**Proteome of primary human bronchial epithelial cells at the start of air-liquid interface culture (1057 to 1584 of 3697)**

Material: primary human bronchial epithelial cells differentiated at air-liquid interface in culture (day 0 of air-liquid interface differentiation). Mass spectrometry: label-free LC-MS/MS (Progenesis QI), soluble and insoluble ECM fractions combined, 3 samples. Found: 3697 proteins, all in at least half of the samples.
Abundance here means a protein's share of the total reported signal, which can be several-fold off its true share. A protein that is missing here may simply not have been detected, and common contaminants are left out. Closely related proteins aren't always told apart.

rank,gene,accession,abundance (ppm)
1057,RBM25,P49756,69
1058,TRIM25,Q14258,69
1059,IQGAP3,Q86VI3,69
1060,SUB1,P53999,69
1061,EIF3J,O75822,69
1062,GMPS,P49915,69
1063,CSDE1,O75534,68
1064,LAD1,O00515,68
1065,MTAP,Q13126,68
1066,LRBA,P50851,68
1067,RAVER1,Q8IY67,68
1068,DCTN2,Q13561,68
1069,EEF1E1,O43324,68
1070,ANXA8,P13928,68
1071,TOR1AIP1,Q5JTV8,67
1072,NDUFB11,Q9NX14,67
1073,RBMX/RBMXL3,P38159,66
1074,APEH,P13798,66
1075,CAPZA2,P47755,66
1076,POLD2,P49005,66
1077,PITRM1,Q5JRX3,66
1078,GNAI1,P63096,66
1079,PMPCB,O75439,66
1080,TXNRD2,Q9NNW7,66
1081,PGLS,O95336,66
1082,CEBPZ,Q03701,66
1083,COPE,O14579,66
1084,RCC2,Q9P258,66
1085,PABPC4,Q13310,65
1086,TCOF1,Q13428,65
1087,DDX18,Q9NVP1,65
1088,ALDH18A1,P54886,65
1089,PSMD14,O00487,65
1090,SSRP1,Q08945,65
1091,CNN2,Q99439,65
1092,ATP1B3,P54709,65
1093,NSFL1C,Q9UNZ2,65
1094,CPSF6,Q16630,65
1095,HAGH,Q16775,65
1096,DNM2/RTL1,P50570,64
1097,TPD52,P55327,64
1098,LRRFIP1,Q32MZ4,64
1099,AKR1C3,P42330,64
1100,PFN2,P35080,64
1101,RCC1,P18754,64
1102,TSG101,Q99816,64
1103,CYRIB/CYRIA,Q9NUQ9,64
1104,AP2B1,P63010,64
1105,SMARCA5/SMARCA1,O60264,64
1106,POLR2A,P24928,64
1107,NDUFA8,P51970,63
1108,COTL1,Q14019,63
1109,EIF5,P55010,63
1110,MACROH2A2,Q9P0M6,63
1111,PRP4K,Q13523,63
1112,FIS1,Q9Y3D6,63
1113,SNRPE,P62304,63
1114,ESRP1/ESRP2,Q6NXG1,63
1115,EIF4G2,P78344,63
1116,PTPA,Q15257,63
1117,AK1,P00568,63
1118,MBOAT7,Q96N66,62
1119,SOD1,P00441,62
1120,RCN1,Q15293,62
1121,SYNGR2,O43760,62
1122,AP3D1,O14617,62
1123,RALA,P11233,62
1124,RAB21,Q9UL25,62
1125,COQ8A,Q8NI60,62
1126,GLRX3,O76003,62
1127,DPCD,Q9BVM2,61
1128,FKBP1A,P62942,61
1129,SAFB,Q15424,61
1130,TAF15,Q92804,61
1131,CRIP2,P52943,61
1132,CD63,P08962,61
1133,MYO1E,Q12965,61
1134,AQP3,Q92482,60
1135,PCYOX1,Q9UHG3,60
1136,COPS2,P61201,60
1137,GNAS,P63092,60
1138,AGPS,O00116,60
1139,TNPO1,Q92973,60
1140,GSS,P48637,60
1141,RAD50,Q92878,60
1142,ATP6V0D1/ATP6V0D2,P61421,60
1143,DYNLRB1/DYNLRB2,Q9NP97,60
1144,EIF3F,O00303,59
1145,SRP68,Q9UHB9,59
1146,PLOD2,O00469,59
1147,VPS4B/VPS4A/FIGNL1,O75351,59
1148,ACIN1,Q9UKV3,59
1149,MESD,Q14696,59
1150,SRRM2,Q9UQ35,59
1151,NUDT21,O43809,59
1152,MAT2B,Q9NZL9,59
1153,TFPI2,P48307,59
1154,TPR,P12270,58
1155,MAGOHB,Q96A72,58
1156,PSMD4/PIPSL,P55036,58
1157,PDCD4/TRPC4,Q53EL6,58
1158,UBA6,A0AVT1,58
1159,PDLIM5,Q96HC4,58
1160,ERICH3,Q5RHP9,58
1161,TFRC,P02786,57
1162,PACSIN2,Q9UNF0,57
1163,EPHB2/EPHB1/EPHA8,P29323,57
1164,TMX3,Q96JJ7,57
1165,HSDL2,Q6YN16,57
1166,SRP14,P37108,57
1167,ACTG1,P63261,57
1168,ESYT2,A0FGR8,56
1169,CARS1,P49589,56
1170,PNP,P00491,56
1171,CLIC4,Q9Y696,56
1172,PIR,O00625,56
1173,SPAG6,O75602,56
1174,BCL2L13,Q9BXK5,56
1175,STAT3,P40763,56
1176,TXNRD1/UBE4B,Q16881,56
1177,ANKRD22,Q5VYY1,55
1178,SEC11A/SEC11B,P67812,55
1179,CAMK2D/CAMK2A,Q13557,55
1180,AARS1,P49588,55
1181,SSR4,P51571,55
1182,SEC23B,Q15437,55
1183,ANXA10,Q9UJ72,55
1184,CPD,O75976,55
1185,NDUFA4,O00483,55
1186,COX7C/MYBL1,P15954,55
1187,PPP2R2A/PPP2R2D/PPP2R2B/…,P63151,55
1188,ATP5F1EP2,Q5VTU8,55
1189,RNPS1,Q15287,55
1190,SPCS3,P61009,54
1191,FN1,P02751,54
1192,SRSF6,Q13247,54
1193,PRMT5,O14744,54
1194,SARNP,P82979,54
1195,SCARB2,Q14108,54
1196,CCAR2,Q8N163,54
1197,CSNK2B,P67870,54
1198,COX6C,P09669,54
1199,INF2,Q27J81,54
1200,STIM1,Q13586,54
1201,PABPN1/PABPN1L,Q86U42,54
1202,MYO1D,O94832,53
1203,H1-0,P07305,53
1204,GMPPB,Q9Y5P6,53
1205,NIBAN1,Q9BZQ8,53
1206,FKBP2,P26885,53
1207,GOLM1,Q8NBJ4,53
1208,GRB2,P62993,53
1209,HMGB2,P26583,53
1210,TMPO,P42167,53
1211,CDV3,Q9UKY7,53
1212,DNAJB11,Q9UBS4,53
1213,SELENOF,O60613,52
1214,XPNPEP1,Q9NQW7,52
1215,GMDS,O60547,52
1216,RDH11,Q8TC12,52
1217,KYAT3,Q6YP21,52
1218,HIBCH,Q6NVY1,52
1219,PRPF40A/PRPF40B,O75400,52
1220,CASP3,P42574,52
1221,SNRPD1,P62314,52
1222,ATAD3A/ATAD3C,Q9NVI7,52
1223,AFG3L2,Q9Y4W6,52
1224,SUMO3/SUMO4,P55854,52
1225,LYN/HCK/FYN/…,P07948,52
1226,COPS4,Q9BT78,51
1227,CEP95,Q96GE4,51
1228,HIBADH,P31937,51
1229,LYPLA2,O95372,51
1230,PPME1,Q9Y570,51
1231,HMOX2,P30519,51
1232,EIF4A2,Q14240,50
1233,SMC1A,Q14683,50
1234,BTF3L4,Q96K17,50
1235,CTSZ,Q9UBR2,50
1236,SUPT16H,Q9Y5B9,50
1237,TMEM205,Q6UW68,50
1238,PSMD8,P48556,50
1239,LAMP2,P13473,50
1240,FBLIM1,Q8WUP2,49
1241,UBXN4,Q92575,49
1242,TPP2,P29144,49
1243,ECI1,P42126,49
1244,RAB27B,O00194,49
1245,UBAP2L,Q14157,49
1246,GPRC5A,Q8NFJ5,49
1247,ADAM9,Q13443,49
1248,HMGN1,P05114,49
1249,ACTR1A,P61163,49
1250,PRSS23,O95084,49
1251,ME2/ME3,P23368,49
1252,TRMT10C,Q7L0Y3,48
1253,ZMPSTE24,O75844,48
1254,DNAJA3,Q96EY1,48
1255,CLPP,Q16740,48
1256,NAPRT,Q6XQN6,48
1257,MCAT,Q8IVS2,48
1258,TKFC,Q3LXA3,48
1259,SORD,Q00796,47
1260,SNRPA,P09012,47
1261,SEC13,P55735,47
1262,NMT1/NMT2,P30419,47
1263,GLOD4,Q9HC38,47
1264,CFAP65,Q6ZU64,47
1265,ABCE1/NSUN4,P61221,47
1266,TP53BP1,Q12888,47
1267,MSI2/MSI1,Q96DH6,47
1268,MOGS,Q13724,47
1269,GRHPR,Q9UBQ7,47
1270,DNAH5,Q8TE73,46
1271,GALNT2,Q10471,46
1272,SIN3A,Q96ST3,46
1273,RAB1B/RAB1C,Q9H0U4,46
1274,FARSA,Q9Y285,46
1275,VASP,P50552,46
1276,HMGCL,P35914,46
1277,BLVRA,P53004,45
1278,DBT,P11182,45
1279,UBE2L3,P68036,45
1280,SNRNP40,Q96DI7,45
1281,PPP1CB,P62140,45
1282,MCM2,P49736,45
1283,GOLGB1,Q14789,45
1284,TMPRSS4,Q9NRS4,45
1285,HCCS,P53701,44
1286,DIAPH1,O60610,44
1287,LYPD3,O95274,44
1288,AGK,Q53H12,44
1289,NDUFS7,O75251,44
1290,RO60,P10155,44
1291,GPD1L,Q8N335,43
1292,DKC1,O60832,43
1293,TEP1,Q99973,43
1294,TSFM,P43897,43
1295,REXO2,Q9Y3B8,43
1296,NDUFS2,O75306,43
1297,SCFD1,Q8WVM8,43
1298,SERPINA3,P01011,43
1299,IVL,P07476,43
1300,SRPRA,P08240,43
1301,NUP93,Q8N1F7,42
1302,BANF1/TEX30,O75531,42
1303,DENR,O43583,42
1304,STX12,Q86Y82,42
1305,PSMB3,P49720,42
1306,ATP5ME,P56385,42
1307,TMEM33,P57088,42
1308,PTCD3,Q96EY7,42
1309,SRC,P12931,42
1310,DAZAP1,Q96EP5,42
1311,DYNC1LI2,O43237,41
1312,NDUFA5,Q16718,41
1313,CASP1,P29466,41
1314,VAT1,Q99536,41
1315,MYBBP1A,Q9BQG0,41
1316,ST14,Q9Y5Y6,41
1317,ABCC1/ABCC3,P33527,41
1318,SACM1L,Q9NTJ5,41
1319,RPS27L,Q71UM5,41
1320,ODR4,Q5SWX8,41
1321,LUC7L2,Q9Y383,41
1322,MRPL49,Q13405,41
1323,CRYBG1,Q9Y4K1,41
1324,CUL3,Q13618,41
1325,ARHGEF16,Q5VV41,40
1326,MEAK7,Q6P9B6,40
1327,HACD3,Q9P035,40
1328,CSNK1A1/CSNK1A1L,P48729,40
1329,SF1,Q15637,40
1330,HNRNPH2,P55795,40
1331,GOLPH3,Q9H4A6,40
1332,EBNA1BP2,Q99848,40
1333,MPP7,Q5T2T1,40
1334,LIN7C/LIN7A,Q9NUP9,40
1335,IL1RN,P18510,40
1336,DDT/DDTL,P30046,39
1337,CPT2,P23786,39
1338,SPTBN2,O15020,39
1339,RPS29,P62273,39
1340,MGST3,O14880,39
1341,NDUFA10,O95299,39
1342,FKBP8,Q14318,39
1343,ITGB6,P18564,39
1344,NCEH1,Q6PIU2,39
1345,PITPNB,P48739,39
1346,NDUFB9,Q9Y6M9,39
1347,TBCA,O75347,39
1348,CDK5RAP3,Q96JB5,38
1349,SRSF2,Q01130,38
1350,DNM1L/KMT2D,O00429,38
1351,SOD2,P04179,38
1352,TBCB,Q99426,38
1353,MAP7,Q14244,38
1354,ADSS2/ADSS1,P30520,38
1355,CES1/CES1P1,P23141,38
1356,TBL3,Q12788,38
1357,MACF1/FRYL,Q9UPN3,38
1358,DDAH1,O94760,38
1359,CMBL,Q96DG6,38
1360,NDUFA9,Q16795,38
1361,MMGT1,Q8N4V1,38
1362,CTSS,P25774,38
1363,RMDN1/MERTK,Q96DB5,38
1364,SF3B4,Q15427,38
1365,SPRED3,Q2MJR0,38
1366,GGCT,O75223,38
1367,SSH3/MALT1,Q8TE77,38
1368,GFUS,Q13630,37
1369,NUDT16L1/NUDT16,Q9BRJ7,37
1370,HEXB,P07686,37
1371,DLG1/DLG4/DLG2,Q12959,37
1372,TPM4,P67936,37
1373,CBR3,O75828,37
1374,GBP6,Q6ZN66,37
1375,SRRT,Q9BXP5,37
1376,RTRAF,Q9Y224,37
1377,CLPB,Q9H078,37
1378,CRIP1,P50238,37
1379,EIF2A,Q9BY44,37
1380,UTRN,P46939,37
1381,TRIM33,Q9UPN9,37
1382,PIGG,Q5H8A4,37
1383,SH3GL1/SH3GL2,Q99961,36
1384,RER1,O15258,36
1385,PDCD10,Q9BUL8,36
1386,SLC25A4,P12235,36
1387,FUNDC2,Q9BWH2,36
1388,SNX6/SNX32,Q9UNH7,36
1389,SCPEP1,Q9HB40,36
1390,SUN2,Q9UH99,36
1391,RAB25,P57735,36
1392,UPP1,Q16831,36
1393,PARP14,Q460N5,36
1394,CLCA4,Q14CN2,36
1395,APOL2,Q9BQE5,36
1396,NAP1L4,Q99733,35
1397,EML4,Q9HC35,35
1398,IDH3G,P51553,35
1399,SQSTM1,Q13501,35
1400,CA2,P00918,35
1401,SMPD2,O60906,35
1402,DNAJC3,Q13217,35
1403,RBM39/XDH,Q14498,35
1404,NAT1,P18440,35
1405,CRK,P46108,35
1406,TFAM,Q00059,35
1407,ADH1C/ADH1A,P00326,35
1408,SRM,P19623,35
1409,ADRM1,Q16186,35
1410,ZNF326,Q5BKZ1,35
1411,PRRC2C,Q9Y520,35
1412,ACSL1/ACSL5,P33121,35
1413,ITPR2/ITPR1,Q14571,35
1414,MUC16,Q8WXI7,35
1415,ERBIN/LRRC7,Q96RT1,35
1416,PLEKHS1,Q5SXH7,35
1417,NUCKS1,Q9H1E3,35
1418,MRPS5,P82675,34
1419,PNKD,Q8N490,34
1420,RALB,P11234,34
1421,MRPS7,Q9Y2R9,34
1422,THOC2/GLT8D1,Q8NI27,34
1423,ACO1,P21399,34
1424,OXSR1,O95747,34
1425,ABHD10,Q9NUJ1,34
1426,ADD3,Q9UEY8,34
1427,SMC3,Q9UQE7,34
1428,ODAD3,A5D8V7,34
1429,GBE1,Q04446,34
1430,UBR4,Q5T4S7,34
1431,PTPN23/CAPN9/NHLH1,Q9H3S7,34
1432,SH3BGRL3,Q9H299,34
1433,CNBP,P62633,34
1434,SPATA18,Q8TC71,34
1435,CBX5,P45973,34
1436,CDH3,P22223,34
1437,NEMF,O60524,34
1438,SACS,Q9NZJ4,34
1439,RDX,P35241,34
1440,NOLC1,Q14978,33
1441,GPS1,Q13098,33
1442,ARHGAP18,Q8N392,33
1443,SAR1B,Q9Y6B6,33
1444,GMPR2,Q9P2T1,33
1445,NAA10/NAA11,P41227,33
1446,GM2A,P17900,33
1447,DRG1,Q9Y295,33
1448,PPOX,P50336,33
1449,UQCR10,Q9UDW1,33
1450,IPO7/IPO8,O95373,33
1451,GLS,O94925,32
1452,EBP,Q15125,32
1453,CSRP1,P21291,32
1454,ERGIC3,Q9Y282,32
1455,NHLRC2,Q8NBF2,32
1456,DCXR,Q7Z4W1,32
1457,DNAJB4,Q9UDY4,32
1458,SRSF9,Q13242,32
1459,SLC44A2,Q8IWA5,32
1460,LSM6,P62312,32
1461,NDRG2,Q9UN36,32
1462,SLC6A8,P48029,32
1463,ATXN2,Q99700,32
1464,FAF2,Q96CS3,32
1465,RDH10,Q8IZV5,32
1466,PLPBP,O94903,32
1467,VWA3A,A6NCI4,32
1468,CD46,P15529,32
1469,NDUFB3,O43676,32
1470,STING1,Q86WV6,32
1471,YTHDC1,Q96MU7,31
1472,TRIM16/TRIM16L,O95361,31
1473,MDK,P21741,31
1474,DDX23,Q9BUQ8,31
1475,CLCA2,Q9UQC9,31
1476,DNAJC7,Q99615,31
1477,ECE1,P42892,31
1478,ARPC1A,Q92747,31
1479,ARFIP1,P53367,31
1480,CSNK2A1,P68400,31
1481,EML2/EML1,O95834,31
1482,ARL1,P40616,31
1483,ARFIP2,P53365,31
1484,SRSF4,Q08170,31
1485,RBM3,P98179,31
1486,RAB8A,P61006,31
1487,LSM4,Q9Y4Z0,31
1488,IDI1/IDI2,Q13907,31
1489,CLPX,O76031,31
1490,SMS,P52788,31
1491,BAX,Q07812,31
1492,CISD2,Q8N5K1,30
1493,SCRN1,Q12765,30
1494,CEP128,Q6ZU80,30
1495,DST,Q03001,30
1496,AGAP1/AGAP3,Q9UPQ3,30
1497,TUBB3,Q13509,30
1498,PDCD6,O75340,30
1499,CPNE1,Q99829,30
1500,UNC45A,Q9H3U1,30
1501,MARCKSL1,P49006,30
1502,FAM98B,Q52LJ0,30
1503,CHD4,Q14839,30
1504,PARP4,Q9UKK3,30
1505,RAB3GAP2,Q9H2M9,30
1506,RHOG,P84095,30
1507,SLC25A13,Q9UJS0,30
1508,DDX42,Q86XP3,30
1509,P4HA2,O15460,30
1510,AK4,P27144,30
1511,PSMB8/LCT,P28062,30
1512,SUMF2,Q8NBJ7,30
1513,COL4A4,P53420,29
1514,PYM1,Q9BRP8,29
1515,ATP6V0A1,Q93050,29
1516,CCAR1,Q8IX12,29
1517,EIF3H,O15372,29
1518,RPA1,P27694,29
1519,ARF5,P84085,29
1520,ATXN10,Q9UBB4,29
1521,KPNA4,O00629,29
1522,TMEM109,Q9BVC6,29
1523,RAB5B,P61020,29
1524,IFT172,Q9UG01,29
1525,SRPK1/SRPK2,Q96SB4,29
1526,BRIX1,Q8TDN6,29
1527,DAD1,P61803,29
1528,CEP135,Q66GS9,29
1529,UFM1,P61960,29
1530,SEPTIN10,Q9P0V9,29
1531,PFDN6,O15212,29
1532,BAG5,Q9UL15,29
1533,MBOAT2,Q6ZWT7,29
1534,ADAR,P55265,29
1535,SLC9A1,P19634,29
1536,ANP32B,Q92688,29
1537,PTPN1,P18031,29
1538,SEPTIN11,Q9NVA2,29
1539,SAE1,Q9UBE0,29
1540,TFG,Q92734,29
1541,FECH/IMPG1,P22830,29
1542,RHOA,P61586,29
1543,RAP1A,P62834,29
1544,LNPEP/BEST2,Q9UIQ6,29
1545,CASK/TCP11X1,O14936,29
1546,ABHD13,Q7L211,29
1547,OLFM4,Q6UX06,29
1548,NAXE,Q8NCW5,28
1549,CKAP5,Q14008,28
1550,PLCD3,Q8N3E9,28
1551,SGPL1,O95470,28
1552,NCBP1,Q09161,28
1553,TMC4,Q7Z404,28
1554,CNN3,Q15417,28
1555,MRPS23,Q9Y3D9,28
1556,UBE2V2,Q15819,28
1557,RNF20,Q5VTR2,28
1558,NDUFA11,Q86Y39,28
1559,PPID,Q08752,28
1560,PGRMC1,O00264,28
1561,ME1,P48163,28
1562,ILVBL,A1L0T0,28
1563,MCTS1,Q9ULC4,28
1564,DHRS7/IFFO1,Q9Y394,28
1565,COBLL1,Q53SF7,28
1566,IGF2BP2,Q9Y6M1,28
1567,IER3IP1,Q9Y5U9,27
1568,LAMTOR1,Q6IAA8,27
1569,MVD,P53602,27
1570,SF3B6,Q9Y3B4,27
1571,PABPC1,P11940,27
1572,SF3A2,Q15428,27
1573,RAC2,P15153,27
1574,PPCS,Q9HAB8,27
1575,RAC1/RAC3,P63000,27
1576,FNDC3A,Q9Y2H6,27
1577,PIN1,Q13526,27
1578,RBM46,Q8TBY0,27
1579,CHMP4B,Q9H444,27
1580,PSMD9,O00233,27
1581,NAP1L1,P55209,27
1582,NDUFAF2,Q8N183,27
1583,PDCD5,O14737,27
1584,RHOT2,Q8IXI1,27